## Polar metabolites of goat milk by reversed-phase LC-MS in negative ion mode

Milk from healthy dairy goats was extracted with methanol and chloroform and analysed by reversed-phase liquid chromatography with high-resolution mass spectrometry in negative ion mode. The study aims to provide standardised reference metabolite profiles for goat plasma, milk and feces. Negative ionisation favours acidic compounds such as organic acids, sugar acids and nucleosides.

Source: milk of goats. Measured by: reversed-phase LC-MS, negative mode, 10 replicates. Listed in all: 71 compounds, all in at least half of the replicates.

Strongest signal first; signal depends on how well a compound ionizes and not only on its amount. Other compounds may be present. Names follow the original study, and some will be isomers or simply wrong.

- Hippuric acid
- Uridine
- Taurine
- Isocitric acid
- Glucose
- Azelaic acid
- Lactic acid
- Pantothenic acid
- Suberic acid
- Succinic acid
- Indoxyl sulfate
- Hypoxanthine
- Malic acid
- Pyroglutamic acid
- 3-Methylglutaric acid
- N-Acetylphenylalanine
- Tryptophan
- Glycocholic acid
- Mannitol
- trans-Aconitic acid
- Allantoin
- Uracil
- 2-Hydroxybutyric acid
- Catechol
- Tyrosine
- Serine
- Glucose 6-phosphate
- 4-Acetamidobutanoic acid
- Gluconic acid
- N-Acetyltryptophan
- Glutamic acid or N-Acetylserine
- Ketoleucine
- Galactaric acid
- Phosphoethanolamine
- Biotin
- Cysteinesulfinic acid
- Citrulline
- N-Acetylneuraminic acid
- Homoserine
- Phenylalanine
- Asparagine
- Ureidopropionic acid
- 4-Hydroxyproline
- 3-Hydroxydecanoic acid
- Glyceric acid
- ADP-glucose
- Xanthine
- Creatinine
- AMP
- Nicotinic acid
- 12-Hydroxydodecanoic acid
- Histidine
- Arabitol
- Urocanic acid
- Glucaric acid
- Homogentisic acid
- Arginine
- 3-(2-Hydroxyphenyl)propanoic acid
- Ferulic acid
- Aspartic acid
- Citramalic acid
- Inosine
- 4-Hydroxyphenylacetic acid
- Methionine
- 4-Methylcatechol
- Malonic acid
- Glucosamine 6-phosphate
- N6-Isopentenyladenine
- Creatine
- Shikimic acid
- N-Acetylmethionine

Hippuric acid dominates the signal; in ruminants it forms from benzoic acid derived from dietary plant phenolics and passes readily into milk. Organic acids of central metabolism (isocitrate, succinate, malate, lactate) and taurine also rank high. Several compounds near the bottom give only trace signal and should be treated as at or near the limit of detection.